**SNUPN Snurportin-1, Homo sapiens [O95149]**

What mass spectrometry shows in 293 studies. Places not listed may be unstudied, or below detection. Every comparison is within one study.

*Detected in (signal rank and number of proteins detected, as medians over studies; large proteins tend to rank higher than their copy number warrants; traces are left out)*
• IMR-90 cells  rank 1300 of 7500 (1 study)
• OCI cells  rank 1200 of 2900 (1 study)
• HaCaT cells (Homo sapiens with Human alphaherpesvirus 1)  rank 2100 of 6600 (1 study)
• prostate cancer cells  rank 2600 of 9600 (1 study)
• H1299 cells  rank 2300 of 7500 (2 studies, 1300 to 3400)
• AML cells  rank 2200 of 6200 (2 studies, 1600 to 2800)
• germinal vesicle oocytes  rank 2300 of 6000 (1 study)
• PANC-1 cells  rank 2800 of 8200 (2 studies, 2000 to 3600)
• HEK293 Flp-In cells  rank 2900 of 8400 (1 study)
• 22Rv1 cells  rank 2500 of 6000 (3 studies, 2400 to 4600)
• lymphoma cell lines  rank 3100 of 9100 (1 study)
• LNCaP AI cells  rank 2700 of 6700 (1 study)
• OVCAR-8 cells  rank 2700 of 6600 (1 study)
• KG-1 cells  rank 2600 of 6000 (1 study)
• Flp-In 293 cells  rank 3000 of 7700 (1 study)
• mesenchymal stem cells  rank 2900 of 7500 (1 study)
• U1 cells (Homo sapiens with Human immunodeficiency virus 1)  rank 2700 of 6400 (1 study)
• 2-cell embryo  rank 2700 of 6100 (1 study)
• U937 cells  rank 2600 of 5800 (5 studies, 1500 to 3700)
• HMy2.C1R cells  rank 3100 of 7700 (1 study)
• Mono-Mac-6 cells  rank 2800 of 6000 (1 study)
• T cells  rank 2600 of 5300 (2 studies, 2400 to 2800)
• K562 cells  rank 3100 of 7200 (12 studies, middle half 2700 to 3700)
• T-REx-293 cells  rank 3400 of 8900 (1 study)
• Kasumi-1 cells  rank 2600 of 5000 (2 studies, 1600 to 3500)
• trophectoderm-like cells  rank 3400 of 8600 (1 study)
• LS180 cells  rank 3900 of 11000 (1 study)
• Merkel cell carcinoma xenograft tumor (Homo sapiens with Mus musculus)  rank 3900 of 11000 (1 study)
• HAP1 cells  rank 3200 of 7200 (8 studies, middle half 2900 to 3600)
• THP-1 cells  rank 3000 of 6100 (10 studies, middle half 2300 to 3400)
• MM6 cells  rank 3000 of 5900 (1 study)
• T47D cells  rank 3000 of 5900 (1 study)
• RKO cells  rank 3300 of 7300 (3 studies, 3000 to 4200)
• HD-MB03 cells  rank 2600 of 4300 (2 studies, 1700 to 3400)
• KBM-7 cells  rank 3400 of 7500 (1 study)
• SK-OV-3 cells  rank 2500 of 3900 (1 study)
• UT-7 cells  rank 3100 of 5900 (1 study)
• foreskin fibroblasts  rank 3400 of 7200 (1 study)
• HEK293T cells  rank 3500 of 7300 (14 studies, middle half 3000 to 4400)
• ovarian clear cell carcinoma cells  rank 3200 of 6100 (1 study)
• HEK293T cells (Homo sapiens with Severe acute respiratory syndrome coronavirus 2)  rank 3000 of 5200 (1 study)
• cancer cell lines  rank 3400 of 6900 (2 studies, 2900 to 3900)
• Ishikawa cells  rank 3400 of 6800 (1 study)
• neural progenitor cells  rank 3500 of 7300 (3 studies, 3500 to 4600)
• HT-29 cells  rank 3700 of 8300 (4 studies, 2100 to 5200)
• colon cancer cells  rank 3200 of 6100 (1 study)
• telencephalic organoids  rank 3200 of 5900 (1 study)
• ML-2 cells  rank 3200 of 5800 (1 study)
• OCI-AML2 cells  rank 3300 of 6100 (1 study)
• SNU-C5 cells (Homo sapiens with Escherichia coli)  rank 4000 of 9100 (1 study)
• embryonic stem cells  rank 4000 of 9000 (3 studies, 3800 to 4800)
• endothelial colony forming cells  rank 3900 of 8300 (1 study)
• double-positive cells  rank 3200 of 5800 (1 study)
• A2780 cells  rank 3700 of 7600 (2 studies, 2900 to 4600)
• Jurkat cells  rank 3500 of 6700 (12 studies, middle half 3000 to 3800)
• MV4-11 cells  rank 3700 of 7400 (3 studies, 3400 to 5700)
• SK-MEL-28 cells  rank 4500 of 11000 (1 study)
• THP-1 macrophages (Homo sapiens with Vaccinia virus)  rank 3700 of 7200 (1 study)
• AC16 cells (Homo sapiens with Severe acute respiratory syndrome coronavirus 2)  rank 2900 of 4400 (1 study)
• GP2d cells  rank 3400 of 6200 (1 study)
• mobilized peripheral blood CD34+ cells  rank 4000 of 8300 (1 study)
• neurons  rank 3300 of 5800 (1 study)
• THP-1 cells (Homo sapiens with Semliki Forest virus)  rank 3100 of 4900 (1 study)
• SUM159PT cells  rank 3300 of 5500 (1 study)
• SNU-C5 cells  rank 3900 of 8000 (1 study)
• CD8+ CAR-T cells  rank 3500 of 6400 (1 study)
• RS4;11 cells  rank 3400 of 5800 (1 study)
• NCI-H2030 cells  rank 3300 of 5600 (2 studies)
• H460 cells  rank 3600 of 6500 (1 study)
• PL-21 cells  rank 3400 of 5700 (1 study)
• THP-1 macrophages  rank 3300 of 5600 (3 studies, 3100 to 3400)
• NB4 cells  rank 3400 of 6000 (1 study)
• SET-2 cells  rank 3400 of 5900 (1 study)
• SEM cells  rank 4000 of 8100 (1 study)
• OCI-AML3 cells  rank 3500 of 6000 (1 study)
• DU145 cells  rank 3500 of 6200 (2 studies, 3300 to 3800)
• GSC456 glioblastoma stem cells  rank 3800 of 7000 (1 study)
• KM12C cells  rank 3700 of 6800 (1 study)
• HUVEC  rank 4300 of 8900 (2 studies, 4200 to 4400)
• leukemic stem/progenitor cells  rank 4000 of 7800 (1 study)
• LNCaP cells  rank 3600 of 6300 (3 studies, 3400 to 3800)
• CD34+ hematopoietic stem/progenitor cells  rank 3800 of 7000 (1 study)
• SH-SY5Y cells  rank 4200 of 8400 (9 studies, middle half 3800 to 5100)
• LX-2 cells  rank 3900 of 7300 (2 studies, 3300 to 4500)
• A549 cells (Homo sapiens with Influenza A virus)  rank 4300 of 8800 (2 studies, 4200 to 4300)
• OCI-Ly1 cells  rank 4100 of 7900 (1 study)
• IGROV1 cells  rank 3300 of 5200 (1 study)
• ME-1 cells  rank 3500 of 5800 (1 study)
• SK-N-BE(2) cells  rank 4000 of 7600 (1 study)
• CD4+ CAR-T cells  rank 3300 of 5100 (1 study)
• HFFF2 cells  rank 3800 of 6700 (1 study)
• Ramos cells  rank 3800 of 6700 (2 studies, 3000 to 4500)
• MIA PaCa-2 cells  rank 3500 of 5600 (4 studies, 3200 to 4900)
• T24 cells  rank 4100 of 7700 (2 studies, 3800 to 4400)
• HaCaT cells  rank 4300 of 8400 (3 studies, 3500 to 5400)
• LM3 cells  rank 3400 of 5300 (1 study)
• synovial membrane  rank 3900 of 7000 (1 study)
• skin fibroblasts  rank 4000 of 7300 (2 studies, 3200 to 4800)
• colorectal cancer organoids  rank 3700 of 6200 (1 study)
• induced pluripotent stem cells  rank 4200 of 7900 (8 studies, middle half 3400 to 4800)
• embryoid bodies  rank 4000 of 7200 (1 study)
• aortic endothelial cells  rank 4400 of 8600 (1 study)
• brain endothelial cells  rank 4400 of 8500 (1 study)
• MEG-01 cells  rank 4100 of 7300 (2 studies, 3700 to 4400)
• HCT116 cells  rank 4300 of 8100 (8 studies, middle half 3800 to 4900)
• GAMG cells  rank 4100 of 7400 (1 study)
• pericytes  rank 3900 of 6500 (1 study)
• A549-ACE2 cells (Homo sapiens with Severe acute respiratory syndrome coronavirus 2)  rank 3800 of 6300 (1 study)
• mesangial cells  rank 4000 of 6800 (1 study)
• HT-1080 cells  rank 4400 of 8200 (3 studies, 2500 to 4800)
• SK-MEL-2 cells  rank 3900 of 6600 (1 study)
• A549 cells  rank 4100 of 7300 (15 studies, middle half 3500 to 4500)
• 293T cells (Homo sapiens with Severe acute respiratory syndrome coronavirus 2)  rank 4200 of 7600 (1 study)
• HMC3 cells  rank 4400 of 8200 (1 study)
• SKOV3-IP1 cells  rank 3900 of 6300 (1 study)
• A375 cells  rank 3900 of 6500 (8 studies, middle half 3500 to 4000)
• lung endothelial cells  rank 4500 of 8500 (1 study)
• granulosa cells  rank 3700 of 5700 (1 study)
• HEL92.1.7 cells  rank 3800 of 5800 (1 study)
• MDA-MB-468 cells  rank 4600 of 8800 (2 studies, 4300 to 4900)
• HEK293 cells  rank 4200 of 7300 (19 studies, middle half 3600 to 4600)
• Ewing sarcoma cells  rank 4200 of 7300 (1 study)
• differentiated neural progenitor cells  rank 3800 of 5900 (1 study)
• SD-1 cells  rank 3700 of 5700 (1 study)
• MD55A3 cells  rank 4300 of 7700 (1 study)
• U-87 MG cells  rank 4200 of 7400 (3 studies, 1100 to 5300)
• 1BR3-hTERT cells  rank 4300 of 7400 (1 study)
• SW620 cells  rank 4200 of 7200 (2 studies, 3700 to 4700)
• A549-ACE2 cells  rank 4000 of 6300 (1 study)
• MEL202 R625G-DEG cells  rank 4500 of 7900 (1 study)
• kidney endothelial cells  rank 4600 of 8500 (1 study)
• NALM-6 cells  rank 4500 of 8100 (1 study)
• DAOY cells  rank 4200 of 7000 (1 study)
• pericytes (Homo sapiens with Human immunodeficiency virus 1 with Severe acute respiratory syndrome coronavirus 2)  rank 4100 of 6500 (1 study)
• cancer-associated fibroblasts  rank 4000 of 6400 (1 study)
• EOL-1 cells  rank 3900 of 5900 (1 study)
• OECM-1 cells  rank 4100 of 6700 (1 study)
• SIG-M5 cells  rank 3900 of 5800 (1 study)
• KG-1a cells  rank 3900 of 6000 (1 study)
• MOLM-13 cells  rank 4400 of 7600 (2 studies, 3800 to 5000)
• JeKo-1 cells  rank 3800 of 5500 (1 study)
• pericytes (Homo sapiens with Severe acute respiratory syndrome coronavirus 2)  rank 4100 of 6500 (1 study)
• HFFF2 cells (Homo sapiens with Human betaherpesvirus 5)  rank 4200 of 6800 (1 study)
• A431 cells  rank 4500 of 7900 (1 study)
• BLM cells  rank 4500 of 7700 (1 study)
• KM12SM cells  rank 4200 of 6700 (1 study)
• NCI-H1975 cells  rank 4600 of 7900 (1 study)
• midbrain organoids  rank 4100 of 6300 (1 study)
• NCI-H1568 cells  rank 4300 of 7200 (1 study)
• MCF7 and T47D cells  rank 4400 of 7400 (1 study)
• 293T cells  rank 4500 of 7600 (1 study)
• prostate cancer organoids  rank 4300 of 7100 (1 study)
• glioblastoma cells  rank 4800 of 8700 (2 studies, 4000 to 5600)
• Hep3B2.1-7 cells  rank 4200 of 6600 (1 study)
• U2OS cells  rank 4500 of 7600 (7 studies, 2900 to 4700)
• A549 cells (Homo sapiens with Simian adenovirus Y25 with Severe acute respiratory syndrome coronavirus 2)  rank 4100 of 6400 (1 study)
• MDA-MB-231 cells  rank 4200 of 6600 (5 studies, 2600 to 5700)
• MM1 cells  rank 4200 of 6400 (2 studies, 3500 to 4800)
• PC-3 cells  rank 4600 of 7700 (2 studies, 3100 to 6100)
• LS1034 cells  rank 4600 of 7900 (1 study)
• PLB-985 cells  rank 4000 of 5900 (1 study)
• liver endothelial cells  rank 4800 of 8400 (1 study)
• OCI-AML5 cells  rank 4000 of 5900 (1 study)
• SW480 cells  rank 4800 of 8200 (4 studies, 4300 to 5400)
• HUVEC-CS cells  rank 4100 of 5900 (1 study)
• SKM-1 cells  rank 4100 of 6000 (1 study)
• fibroblasts  rank 4600 of 7600 (1 study)
• BT-549 cells  rank 4600 of 7200 (2 studies, 4300 to 4800)
• cardiac endothelial cells  rank 4900 of 8400 (1 study)
• K029A cells  rank 4200 of 6300 (1 study)
• blood outgrowth endothelial cells  rank 4900 of 8300 (1 study)
• 1321N1 cells  rank 5600 of 11000 (1 study)
• SK-MEL-147 cells  rank 4800 of 8000 (1 study)
• BE(2)-C cells  rank 4700 of 7400 (1 study)
• H441 cells  rank 4800 of 7700 (2 studies, 4100 to 5500)
• Mast97 cells  rank 5100 of 8700 (1 study)
• NB1 cells  rank 5000 of 8300 (2 studies, 4000 to 6100)
• LPS141 cells  rank 5000 of 8200 (1 study)
• A549-hACE2 cells (Homo sapiens with Severe acute respiratory syndrome coronavirus 2)  rank 4500 of 6700 (1 study)
• cultured cancer cells  rank 5100 of 8300 (1 study)
• kidney tubular epithelial cells  rank 5300 of 9200 (1 study)
• MCF10A cells  rank 5100 of 8400 (2 studies, 4600 to 5600)
• SNU-423 cells  rank 4600 of 6600 (1 study)
• QBI-293 cells  rank 4700 of 7000 (1 study)
• T-ALL cells  rank 4900 of 7500 (1 study)
• Huh7 cells (Homo sapiens with Severe acute respiratory syndrome coronavirus 2)  rank 4900 of 7600 (1 study)
• A549-hACE2 cells  rank 4600 of 6700 (1 study)
• TEX cells  rank 4700 of 6800 (1 study)
• cerebral organoids  rank 4900 of 7500 (3 studies, 3900 to 5400)
• ovarian tumor  rank 5400 of 8900 (1 study)
• iPSC-derived astrocytes (Homo sapiens with JC polyomavirus)  rank 5000 of 7600 (1 study)
• TT cells  rank 5200 of 8100 (1 study)
• NCI-H929 cells  rank 5400 of 8500 (1 study)
• OPM-2 cells  rank 5300 of 8100 (1 study)
• HepG2 cells  rank 5000 of 7200 (1 study)
• MAST109 cells  rank 5500 of 8700 (1 study)
• prefrontal cortex  rank 5400 of 8500 (1 study)
• WM239A cells  rank 5000 of 7100 (1 study)
• lung  rank 5900 of 9800 (2 studies, 5700 to 6000)
• induced neurons  rank 5400 of 8000 (2 studies, 4300 to 6400)
• Huh7 cells  rank 5500 of 8200 (5 studies, 3800 to 5900)
• PSN1 cells  rank 5800 of 8900 (1 study)
• head and neck squamous cell carcinoma tumor  rank 6100 of 9200 (1 study)
• colorectal tumor  rank 6700 of 10000 (1 study)

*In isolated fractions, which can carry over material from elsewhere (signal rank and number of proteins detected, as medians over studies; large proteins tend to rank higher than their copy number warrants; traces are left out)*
• IMR-90 cells, soluble fraction  rank 730 of 7100 (1 study)
• Jurkat cells, extracellular vesicles  rank 1400 of 4600 (1 study)

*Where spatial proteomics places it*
• cytosol  NCI-H727 cells, HEK293 cells, SGBS adipocytes, SGBS preadipocytes, iNeurons

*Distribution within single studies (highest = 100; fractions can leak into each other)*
• haematopoietic and lymphoid cancer cell lines 100, bone cancer cell lines 64, soft tissue cancer cell lines 57, thyroid cancer cells 55, down to pleura cancer cell lines 32
• HCC1569 cells 100, BT-549 cells 87, HCC1187 cells 77, HCC70 cells 67, down to MCF7 cells 46
• HCC1599 cells 100, BT-549 cells 88, MDA-MB-468 cells 70, HCC2157 cells 66, down to SUM185PE cells 48
• HT-29 cells 100, RKO cells 63, induced pluripotent stem cells 50
• KG-1 cells 100, U-937 cells 100, Mono-Mac-6 cells 88, MM6 cells 77, down to HL-60 cells 32
• Jurkat cells 100, NCI-H2030 cells 91, SK-MEL-2 cells 61, K562 cells 59, down to MCF7 cells 14
• MOLM-16 cells 100, K562 cells 40, NOMO-1 cells 36

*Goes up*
• primary B cells isolated from human peripheral blood and cultured | EBV infection (4 days) vs uninfected | 1.6-fold (n=3)
• primary B cells isolated from human peripheral blood and cultured | EBV infection (7 days) vs uninfected | 1.6-fold (n=3)
• primary B cells isolated from human peripheral blood and cultured | EBV infection (14 days) vs uninfected | 1.4-fold (n=3)
• primary B cells isolated from human peripheral blood and cultured | EBV infection (28 days) vs uninfected | 1.5-fold (n=3)
• human Calu-3 cells | SARS-CoV-2 infection (24 h) vs mock | 1.6-fold (n=3)
• crude chromatin fraction of human HEK293 cells | heat shock vs control | 6.1-fold (n=3)
• crude chromatin fraction of human HEK293 cells | heat shock followed by recovery vs control | 5.7-fold (n=3)
• human HT-29 colorectal adenocarcinoma cells | 25 µM mitragynine (24 h) vs DMSO vehicle | 1.5-fold (n=5)
• human MCF7 breast cancer cells | long-term estrogen-deprived (LTED) vs parental, both serum-starved and unstimulated | 1.7-fold (n=3)
• human SH-SY5Y neuroblastoma cells | heterozygous USP7 knockout vs wild type, undifferentiated | 1.6-fold (n=3)

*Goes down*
• BRAF-inhibitor-resistant human A375R melanoma cells selected with PLX4032 vs human A375 melanoma cells | BRAF-inhibitor-resistant A375R vs parental A375, both DMSO-treated | quantified only in A375 DMSO (n=4)
• human A549 cells | PR8 wild-type influenza A virus infection vs mock | 1.8-fold (n=6)
• human A549 lung carcinoma cells | cisplatin vs dimethylformamide vehicle | 1.8-fold (n=5)
• human A673 Ewing sarcoma cells | 3D culture vs 2D adherent culture, control shGFP cells | 1.3-fold (n=3)
• colorectal cancer patient-derived organoid cells expanded in culture | interferon gamma (600 ng/ml, 48 h) vs DMSO vehicle control | 1.5-fold (n=3)
• cultured human cells | covalent PIN1 inhibitor CL41 vs DMSO | 1.3-fold (n=2)
• cultured human cells | covalent PIN1 inhibitor CL71 vs DMSO | 1.5-fold (n=2)
• cultured human cells | covalent PIN1 inhibitor CL74 vs DMSO | 1.3-fold (n=2)
• embryoid bodies differentiated from human hi12 iPSCs vs human hi12 induced pluripotent stem cells | embryoid bodies vs iPSCs | 1.4-fold (n=3)
• embryoid bodies differentiated from human H9 embryonic stem cells vs human H9 embryonic stem cells | embryoid body differentiation vs undifferentiated stem cells | 1.6-fold (n=3)
• embryoid bodies differentiated from human HS980 embryonic stem cells vs human HS980 embryonic stem cells | embryoid body differentiation vs undifferentiated stem cells | 1.3-fold (n=3)
• human HEK293 wild-type cells | hypoxia (1% O2, 1 week) vs normoxia (21% O2) | 1.8-fold (n=3)
• human HEK293T cells | chronic heat stress 39 °C for 4 days vs 37 °C, Hsp90β knockout | 1.8-fold (n=3)
• human HMC3 microglial cells | Torin2 (24 h) vs DMSO | 2.6-fold (n=3)
• human HT-29 colorectal adenocarcinoma cells | 50 µM mitragynine (24 h) vs DMSO vehicle | quantified only in vehicle control (n=5)
• proliferative early-passage human IMR90 lung fibroblasts | DMAG-17 (3 days) vs untreated | 1.8-fold (n=3)
• induced hepatocytes differentiated from human iPSCs in culture vs human induced pluripotent stem cells | induced hepatocytes vs iPSCs, both control | quantified only in iPSC control (n=5)
• human hiPSC-derived Ngn2-induced neurons vs human hiPSCs | Ngn2-induced neurons (18 days) vs hiPSCs | 4.2-fold (n=2)
• H9 human embryonic stem cells differentiating into induced neurons by NGN2 induction | day 2 vs day 0 of neuronal differentiation | 1.5-fold (n=2)
• H9 human embryonic stem cells differentiating into induced neurons by NGN2 induction | day 4 vs day 0 of neuronal differentiation | 1.9-fold (n=2)
• H9 human embryonic stem cells differentiating into induced neurons by NGN2 induction | day 6 vs day 0 of neuronal differentiation | 2-fold (n=2)
• H9 human embryonic stem cells differentiating into induced neurons by NGN2 induction | day 8 vs day 0 of neuronal differentiation | 1.9-fold (n=2); this study has 2 more such comparisons
• human iPSC-derived cells carrying doxycycline-inducible NGN2, cultured feeder-free | day 7 of neuronal induction vs undifferentiated iPSCs | 3.9-fold (n=3)
• human iPSC-derived cells carrying doxycycline-inducible NGN2, cultured feeder-free | day 14 of neuronal induction vs undifferentiated iPSCs | 3.4-fold (n=3)
• human induced pluripotent stem cells differentiated into keratinocytes in culture | day 17 of differentiation vs day 0 | 1.6-fold (n=5)
• human KOLF2.1J iPSCs differentiated into neurons in culture | day 3 of neuronal differentiation vs undifferentiated iPSCs | 2.3-fold (n=5)
• human KOLF2.1J iPSCs differentiated into neurons in culture | day 7 of neuronal differentiation vs undifferentiated iPSCs | 2.5-fold (n=5)
• human KOLF2.1J iPSCs differentiated into neurons in culture | day 10 of neuronal differentiation vs undifferentiated iPSCs | 3.5-fold (n=5)
• human KOLF2.1J iPSCs differentiated into neurons in culture | day 14 of neuronal differentiation vs undifferentiated iPSCs | 4-fold (n=5); this study has 2 more such comparisons
• human Ff-I01 iPSCs differentiated into hepatocyte-like cells in 2D culture | day 4 of differentiation vs day 0 iPSCs | 1.7-fold (n=2)
• human Ff-I01 iPSCs differentiated into hepatocyte-like cells in 2D culture | day 7 of differentiation vs day 0 iPSCs | 3-fold (n=3)
• human Ff-I01 iPSCs differentiated into hepatocyte-like cells in 2D culture | day 9 of differentiation vs day 0 iPSCs | 3.4-fold (n=3)
• human Ff-I01 iPSCs differentiated into hepatocyte-like cells in 2D culture | day 11 of differentiation vs day 0 iPSCs | 3.8-fold (n=3); this study has 3 more such comparisons
• human jejunal enteroids derived from adult stem cells | apical-out suspension culture vs Matrigel culture, both in differentiation medium for 6 days | quantified only in Matrigel enteroids (n=4)
• human K562 chronic myeloid leukemia cells and their imatinib-resistant derivative ImR | imatinib-resistant ImR vs parental K562, both drug-free | 1.5-fold (n=4)
• immortalized human KM155C25 skeletal muscle satellite cells | differentiation day 1 (24 h) vs proliferating myoblasts (day -1) | 1.3-fold (n=3)
• immortalized human KM155C25 skeletal muscle satellite cells | differentiation day 3 (72 h) vs proliferating myoblasts (day -1) | 1.3-fold (n=3)
• immortalized human KM155C25 skeletal muscle satellite cells | differentiation day 4 (96 h) vs proliferating myoblasts (day -1) | 1.4-fold (n=3)
• human LNCaP cells | compound T (48 h) vs DMSO | 2.2-fold (n=3)
• human MiaPaCa-2 pancreatic cancer cells | WEHI-092 (10 µM, 24 h) vs DMSO | 1.7-fold (n=5)
• extracellular vesicles secreted by human MOLM-14 acute myeloid leukemia cells | 100 nM crenolanib vs DMSO control | 2-fold (n=3)
• extracellular vesicles secreted by human MOLM-14 acute myeloid leukemia cells | 10 nM crenolanib plus 50 nM HPI-1 vs DMSO control | 1.8-fold (n=3)
• human NCI-H1944 lung adenocarcinoma cells | IFN-γ (48 h) vs no IFN-γ, both with PTP4A1 siRNA | 1.3-fold (n=3)
• human OMM2.5 uveal melanoma cells expressing Cas9 with a doxycycline-inducible CDS2 sgRNA | doxycycline-induced CDS2 knockout vs DMSO vehicle | 1.9-fold (n=3)
• human PaTu-8902 pancreatic cancer cells | 5 uM brequinar (24 h) vs DMSO | 1.8-fold (n=3)
• human PC3 cells | compound T (48 h) vs DMSO | 1.8-fold (n=3)
• in vitro differentiated human SGBS adipocytes | 10 µM TBBPA vs DMSO (8 days) | 2.4-fold (n=4)
• in vitro differentiated human SGBS adipocytes | 10 µM TCBPA vs DMSO (8 days) | 1.6-fold (n=4)
• human SH-SY5Y neuroblastoma cells | differentiated vs undifferentiated, wild type | 2.3-fold (n=3)
• human SH-SY5Y neuroblastoma cells | retinoic acid then retinoic acid plus TPA in 3% FBS for 6 days vs undifferentiated | 3.4-fold (n=3)
• human SH-SY5Y neuroblastoma cells | differentiation for 10 days vs undifferentiated, wild type | 1.6-fold (n=3)
• human SW1222 colorectal cancer cells | hypoxia vs normoxia, both at pH 6.4 | 1.6-fold (n=3)
• human SW1222 colorectal cancer cells | acidic pH 6.4 vs pH 7.4, both in hypoxia | 1.6-fold (n=3)
• PMA-differentiated human THP-1 macrophages vs human THP-1 cells | PMA-differentiated M0 macrophages vs undifferentiated THP-1 monocytes | 2.7-fold (n=3)
• human naive pluripotent stem cells differentiated in 2D culture toward trophectoderm | 2% DMSO vs N2B27 medium without DMSO | 1.6-fold
• trophoblast organoids derived from human trophoblast stem cells | BAP1 overexpression vs control | 1.7-fold (n=3)
• human U937 promonocytic cells | DON plus prostratin vs untreated | 1.4-fold (n=3)

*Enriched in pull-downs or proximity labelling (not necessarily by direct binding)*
• StcE E447D mucin pull-downs from human Capan-2 pancreatic cancer cell lysate vs human Capan-2 pancreatic cancer cell lysate | StcE E447D pull-down vs unenriched lysate | 15-fold (n=3)

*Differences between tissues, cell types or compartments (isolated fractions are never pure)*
• Homo sapiens CD4+ T cells | nucleus vs cytosol, resting cells | 3.5-fold lower (n=3)
• Homo sapiens CD4+ T cells | membrane/organelle fraction vs cytosol, resting cells | 3-fold lower (n=3)
• human HEK293T cells expressing cleavable epitope-tagged SEC61b | microsomes vs cell lysate | 1.6-fold lower (n=3)
• Homo sapiens | HepG2 cells vs PH5CH hepatocytes | 14-fold lower (n=3)
• Homo sapiens | HT-29 cells vs iPSCs | 2-fold higher (n=3)
• extracellular vesicles from conditioned medium of human Jurkat cells | 100,000 g pellet vs 10,000 g pellet | 2.1-fold lower (n=3)

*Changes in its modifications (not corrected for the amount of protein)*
• S329 phosphorylation (O95149): human cardiac myocytes (HCM) in culture | 10% serum (10 min) vs untreated | 17-fold higher (n=4)
• S329 phosphorylation (O95149): human ML-1 cells | 10% serum (10 min) vs untreated | 12-fold higher (n=4)
• S350 phosphorylation (O95149): human pluripotent stem cells differentiating into cerebral organoids | 4 days vs 0 min of differentiation | 1.4-fold lower (n=4)
• S37 phosphorylation (O95149): human RPE1 epithelial cells | DYRK1B-SFB overexpression (doxycycline, 36 h) vs DYRK1B control line | 1.4-fold higher (n=2)
• S75 phosphorylation (O95149): human PANC-1 pancreatic carcinoma cells | vvDD-IL2 vaccinia virus infection vs mock | 1.5-fold lower (n=4)
• S75 phosphorylation (O95149): differentiated human SGBS adipocytes at day 12 | 2 µM rosiglitazone vs solvent control | 3.7-fold higher (n=4)